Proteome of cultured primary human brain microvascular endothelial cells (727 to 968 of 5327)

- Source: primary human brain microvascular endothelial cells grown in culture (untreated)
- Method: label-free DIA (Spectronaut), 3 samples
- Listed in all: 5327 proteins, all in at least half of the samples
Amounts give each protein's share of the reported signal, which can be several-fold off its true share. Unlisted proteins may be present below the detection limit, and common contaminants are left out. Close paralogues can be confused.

- ARHGDIB [P52566] | 210 ppm
- EMD [P50402] | 210 ppm
- RPL21 [P46778] | 210 ppm
- NAGK [Q9UJ70] | 210 ppm
- COX5A [P20674] | 210 ppm
- VASP [P50552] | 210 ppm
- DDAH2 [O95865] | 210 ppm
- CLEC14A [Q86T13] | 210 ppm
- AK2 [P54819] | 210 ppm
- EIF4G2 [P78344] | 210 ppm
- TMOD3 [Q9NYL9] | 210 ppm
- PCMT1 [P22061] | 210 ppm
- STRAP [Q9Y3F4] | 210 ppm
- PSMD4 [P55036] | 210 ppm
- CAPZA1 [P52907] | 200 ppm
- RPL24 [P83731] | 200 ppm
- SQOR [Q9Y6N5] | 200 ppm
- C1QBP [Q07021] | 200 ppm
- PSMB6 [P28072] | 200 ppm
- TJP1 [Q07157] | 200 ppm
- SERPINB8 [P50452] | 200 ppm
- SEPTIN11 [Q9NVA2] | 200 ppm
- VAPA [Q9P0L0] | 200 ppm
- UNC45A [Q9H3U1] | 200 ppm
- ADH5 [P11766] | 200 ppm
- SSRP1 [Q08945] | 200 ppm
- XPNPEP1 [Q9NQW7] | 200 ppm
- DECR1 [Q16698] | 200 ppm
- CD93 [Q9NPY3] | 200 ppm
- PSMD12 [O00232] | 200 ppm
- RRM1 [P23921] | 200 ppm
- PSME1 [Q06323] | 200 ppm
- DYNC1I2 [Q13409] | 200 ppm
- RCC2 [Q9P258] | 200 ppm
- PAPSS2 [O95340] | 200 ppm
- HNRNPH3 [P31942] | 200 ppm
- AP2M1 [Q96CW1] | 200 ppm
- AIMP1 [Q12904] | 200 ppm
- SH3BGRL [O75368] | 200 ppm
- SNU13 [P55769] | 200 ppm
- NUTF2 [P61970] | 200 ppm
- UBE2I [P63279] | 200 ppm
- PRCP [P42785] | 200 ppm
- DLD [P09622] | 200 ppm
- DTYMK [P23919] | 200 ppm
- PSMA3 [P25788] | 200 ppm
- CCAR2 [Q8N163] | 200 ppm
- CNBP [P62633] | 200 ppm
- TXN [P10599] | 200 ppm
- SUPT16H [Q9Y5B9] | 200 ppm
- ACACA [Q13085] | 200 ppm
- SDHA [P31040] | 200 ppm
- PDHA1 [P08559] | 200 ppm
- SNRNP70 [P08621] | 190 ppm
- SF3A1 [Q15459] | 190 ppm
- UQCRFS1 [P47985] | 190 ppm
- SNRPD1 [P62314] | 190 ppm
- SNRPA1 [P09661] | 190 ppm
- EIF3D [O15371] | 190 ppm
- RBBP7 [Q16576] | 190 ppm
- RCN3 [Q96D15] | 190 ppm
- ILK [Q13418] | 190 ppm
- PLD3 [Q8IV08] | 190 ppm
- HNRNPUL1 [Q9BUJ2] | 190 ppm
- IPO5 [O00410] | 190 ppm
- TOR1AIP1 [Q5JTV8] | 190 ppm
- PTGR1 [Q14914] | 190 ppm
- COPS4 [Q9BT78] | 190 ppm
- USO1 [O60763] | 190 ppm
- ITGA6 [P23229] | 190 ppm
- PSMB4 [P28070] | 190 ppm
- RALB [P11234] | 190 ppm
- FKBP10 [Q96AY3] | 190 ppm
- NAA15 [Q9BXJ9] | 190 ppm
- SEC22B [O75396] | 190 ppm
- DPP3 [Q9NY33] | 190 ppm
- PUF60 [Q9UHX1] | 190 ppm
- IGF2BP2 [Q9Y6M1] | 190 ppm
- SCRN1 [Q12765] | 190 ppm
- NOS3 [P29474] | 190 ppm
- PFKL [P17858] | 190 ppm
- MCM7 [P33993] | 190 ppm
- NPC2 [P61916] | 190 ppm
- DDX6 [P26196] | 190 ppm
- MYO5A [Q9Y4I1] | 190 ppm
- MTCH2 [Q9Y6C9] | 190 ppm
- HNRNPAB [Q99729] | 190 ppm
- MAT2B [Q9NZL9] | 190 ppm
- ATP5MF-PTCD1 [_DFSPSGIFGAFQR_.2] | 190 ppm
- RSU1 [Q15404] | 190 ppm
- BASP1 [P80723] | 190 ppm
- GLS [O94925] | 190 ppm
- EPB41L3 [Q9Y2J2] | 190 ppm
- JUP [P14923] | 180 ppm
- UBR4 [Q5T4S7] | 180 ppm
- SLC25A11 [Q02978] | 180 ppm
- GNAI1 [P63096] | 180 ppm
- KLC1 [Q07866] | 180 ppm
- RALA [P11233] | 180 ppm
- PAFAH1B2 [P68402] | 180 ppm
- RPL23A [P62750] | 180 ppm
- PAFAH1B1 [P43034] | 180 ppm
- SCP2 [P22307] | 180 ppm
- EIF3F [O00303] | 180 ppm
- SRP68 [Q9UHB9] | 180 ppm
- LMAN1 [P49257] | 180 ppm
- SEPTIN7 [Q16181] | 180 ppm
- UGP2 [Q16851] | 180 ppm
- ATP5PD [O75947] | 180 ppm
- HNRNPDL [O14979] | 180 ppm
- VPS26A [O75436] | 180 ppm
- MCM6 [Q14566] | 180 ppm
- PRKAR2A [P13861] | 180 ppm
- MCM5 [P33992] | 180 ppm
- XRN2 [Q9H0D6] | 180 ppm
- NDUFV1 [P49821] | 180 ppm
- GOT1 [P17174] | 180 ppm
- NUP93 [Q8N1F7] | 180 ppm
- MYO6 [Q9UM54] | 180 ppm
- ACOT9 [Q9Y305] | 180 ppm
- CEP170 [Q5SW79] | 180 ppm
- CD44 [P16070] | 180 ppm
- DUT [P33316] | 180 ppm
- BZW1 [Q7L1Q6] | 180 ppm
- XPO1 [O14980] | 180 ppm
- NDUFS3 [O75489] | 180 ppm
- SRRT [Q9BXP5] | 180 ppm
- TPP2 [P29144] | 180 ppm
- CNN2 [Q99439] | 180 ppm
- COPE [O14579] | 180 ppm
- API5 [Q9BZZ5] | 180 ppm
- HMGB2 [P26583] | 170 ppm
- AGPS [O00116] | 170 ppm
- GLRX3 [O76003] | 170 ppm
- LIMS1/LIMS3/LIMS4 [P48059] | 170 ppm
- BANF1 [O75531] | 170 ppm
- EIF3I [Q13347] | 170 ppm
- HCLS1 [P14317] | 170 ppm
- CSDE1 [O75534] | 170 ppm
- IPO9 [Q96P70] | 170 ppm
- TRIM25 [Q14258] | 170 ppm
- HEBP2 [Q9Y5Z4] | 170 ppm
- TTLL12 [Q14166] | 170 ppm
- CAST [P20810] | 170 ppm
- SFXN3 [Q9BWM7] | 170 ppm
- PDLIM7 [Q9NR12] | 170 ppm
- GLOD4 [Q9HC38] | 170 ppm
- NUDT5 [Q9UKK9] | 170 ppm
- YES1 [P07947] | 170 ppm
- U2AF2 [P26368] | 170 ppm
- APP [P05067] | 170 ppm
- RALY [Q9UKM9] | 170 ppm
- CPNE1 [Q99829] | 170 ppm
- PSMD7 [P51665] | 170 ppm
- RPL19 [P84098] | 170 ppm
- TST [Q16762] | 170 ppm
- FBL [P22087] | 170 ppm
- RPL37A [P61513] | 170 ppm
- FLOT1 [O75955] | 170 ppm
- PAK2 [Q13177] | 170 ppm
- QKI [Q96PU8] | 170 ppm
- SF1 [Q15637] | 170 ppm
- TAF15 [Q92804] | 170 ppm
- SLC3A2 [P08195] | 170 ppm
- EIF2S2 [P20042] | 170 ppm
- CCN2 [P29279] | 170 ppm
- RAB31 [Q13636] | 170 ppm
- IGF2R [P11717] | 160 ppm
- OAT [P04181] | 160 ppm
- SAR1A [Q9NR31] | 160 ppm
- TMEM109 [Q9BVC6] | 160 ppm
- GSPT1 [P15170] | 160 ppm
- MCM4 [P33991] | 160 ppm
- IGF2BP1 [Q9NZI8] | 160 ppm
- GFPT1 [Q06210] | 160 ppm
- ETFA [P13804] | 160 ppm
- GTF2I [P78347] | 160 ppm
- RCC1 [P18754] | 160 ppm
- HNRNPA0 [Q13151] | 160 ppm
- BCAT1 [P54687] | 160 ppm
- GSS [P48637] | 160 ppm
- PTPRB [P23467] | 160 ppm
- MPST [P25325] | 160 ppm
- COX6B1 [P14854] | 160 ppm
- SEC24C [P53992] | 160 ppm
- TCERG1 [O14776] | 160 ppm
- COX6C [P09669] | 160 ppm
- FH [P07954] | 160 ppm
- SLC25A13 [Q9UJS0] | 160 ppm
- BAX [Q07812] | 160 ppm
- LSS [P48449] | 160 ppm
- SEC61B [P60468] | 160 ppm
- TRA2B [P62995] | 160 ppm
- DNAJC13 [O75165] | 160 ppm
- ZNF185 [O15231] | 160 ppm
- PPA1 [Q15181] | 160 ppm
- AP1M1 [Q9BXS5] | 160 ppm
- NRP1 [O14786] | 160 ppm
- MANF [P55145] | 160 ppm
- DYNLRB1 [Q9NP97] | 160 ppm
- SRSF9 [Q13242] | 160 ppm
- SBDS [Q9Y3A5] | 160 ppm
- TNKS1BP1 [Q9C0C2] | 160 ppm
- LYPLA1 [O75608] | 160 ppm
- PDIA5 [Q14554] | 160 ppm
- LUZP1 [Q86V48] | 160 ppm
- RELA [Q04206] | 160 ppm
- EIF5B [O60841] | 160 ppm
- GIMAP8 [Q8ND71] | 160 ppm
- CFL2 [Q9Y281] | 160 ppm
- SMARCA5 [O60264] | 160 ppm
- ARHGAP1 [Q07960] | 160 ppm
- IDH3A [P50213] | 160 ppm
- FAM120A [Q9NZB2] | 160 ppm
- STAT3 [P40763] | 160 ppm
- ESAM [Q96AP7] | 160 ppm
- NNT [Q13423] | 160 ppm
- RPS10-NUDT3 [_IAIYELLFK_.2] | 160 ppm
- PEA15 [Q15121] | 160 ppm
- DAB2 [P98082] | 160 ppm
- DDT [P30046] | 160 ppm
- MCM2 [P49736] | 160 ppm
- DOCK6 [Q96HP0] | 160 ppm
- SSB [P05455] | 160 ppm
- NAA50 [Q9GZZ1] | 160 ppm
- SEPTIN9 [Q9UHD8] | 160 ppm
- BAG3 [O95817] | 150 ppm
- EIF2A [Q9BY44] | 150 ppm
- SEC23B [Q15437] | 150 ppm
- PSMB2 [P49721] | 150 ppm
- CNPY2 [Q9Y2B0] | 150 ppm
- SPCS2 [Q15005] | 150 ppm
- SSR1 [P43307] | 150 ppm
- PFKM [P08237] | 150 ppm
- TRIOBP [Q9H2D6] | 150 ppm
- GPS1 [Q13098] | 150 ppm
- PDCD5 [O14737] | 150 ppm
- TMED10 [P49755] | 150 ppm
- COX7A2 [P14406] | 150 ppm
- CPNE3 [O75131] | 150 ppm
- RBM4 [Q9BWF3] | 150 ppm
- PABPC4 [Q13310] | 150 ppm